myomesin-2 (XP_020931561.1), Sus scrofa

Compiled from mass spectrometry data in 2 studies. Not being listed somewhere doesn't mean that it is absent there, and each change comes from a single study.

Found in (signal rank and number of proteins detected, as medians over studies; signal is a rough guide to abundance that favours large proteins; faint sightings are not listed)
skeletal muscle (upper arm) | no. 31 of 1600 (1 study)
skeletal muscle (thigh) | no. 34 of 1700 (1 study)
skeletal muscle | no. 36 of 1800 (2 studies, 35 to 36)
biceps femoris muscle | no. 28 of 910 (1 study)
triceps brachii muscle | no. 30 of 950 (1 study)
heart | no. 76 of 1300 (2 studies, 28 to 120)

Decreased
skeletal muscle of domestic pigs; DMD exon 52 deletion vs wild type, younger than 1 week: 2.4x (n=4)